== CIT (Citron Rho-interacting kinase), Chlorocebus sabaeus [A0A0D9S4G6] ==

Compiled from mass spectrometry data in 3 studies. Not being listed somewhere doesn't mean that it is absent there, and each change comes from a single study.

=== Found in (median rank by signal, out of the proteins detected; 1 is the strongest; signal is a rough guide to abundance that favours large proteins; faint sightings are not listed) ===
Vero E6 cells — no. 1300 of 5100 (2 studies, 1200 to 1500)
Vero E6 cells (Chlorocebus sabaeus with Severe acute respiratory syndrome coronavirus 2) — no. 1800 of 5200 (2 studies, 1700 to 2000)
COS-7 cells — no. 2900 of 7900 (1 study)